# rpsQ – 30S ribosomal subunit protein S17, Salmonella enterica

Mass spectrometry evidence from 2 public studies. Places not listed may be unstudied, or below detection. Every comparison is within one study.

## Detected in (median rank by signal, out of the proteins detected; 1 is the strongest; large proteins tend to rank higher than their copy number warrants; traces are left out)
- cultured cells: no. 140 of 1600 (2 studies, 61 to 220)

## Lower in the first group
- 1 mM 6-methylindole vs mock, in Salmonella enterica serovar Typhimurium SL1344 cultures grown in LB 0.3 M NaCl for 4 h: 1.4x (n=4)
- 0.25 mM 7-methylindole vs mock, in Salmonella enterica serovar Typhimurium SL1344 cultures grown in LB 0.3 M NaCl for 4 h: 1.3x (n=4)
- 1 mM 7-methylindole vs mock, in Salmonella enterica serovar Typhimurium SL1344 cultures grown in LB 0.3 M NaCl for 4 h: 1.3x (n=4)